Homo sapiens AKAP2 (A-kinase anchor protein 2)

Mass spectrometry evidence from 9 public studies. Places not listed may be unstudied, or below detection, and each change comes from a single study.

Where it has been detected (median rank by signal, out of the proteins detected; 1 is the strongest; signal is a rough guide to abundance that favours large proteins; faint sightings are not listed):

- HCA2 fibroblasts; rank 120 of 2000 (1 study)
- brain microvascular endothelial cells; rank 690 of 4900 (3 studies, 650 to 900)
- ReN-derived astrocytes; rank 1000 of 2300 (1 study)
- HGEK-16 gingival keratinocytes (Homo sapiens with Aggregatibacter actinomycetemcomitans); rank 1900 of 3300 (1 study)
- HGEK-16 gingival keratinocytes (Homo sapiens with Aggregatibacter aphrophilus); rank 2000 of 3300 (1 study)
- HGEK-16 gingival keratinocytes (Homo sapiens with Aggregatibacter aphrophilus with Aggregatibacter actinomycetemcomitans); rank 2200 of 3300 (1 study)
- HFFF2 cells; rank 4100 of 6700 (1 study)
- HFFF2 cells (Homo sapiens with Human betaherpesvirus 5); rank 4700 of 6800 (1 study)

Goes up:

- Plasmax vs DMEM culture medium — human CRL-1620 brain cancer cells — 2.2-fold (n=3)

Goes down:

- day 59 duct-like organoids vs day 13 pancreatic progenitors — pancreatic cells differentiated in vitro from human embryonic stem cell line HUES8 — 1.5-fold (n=3)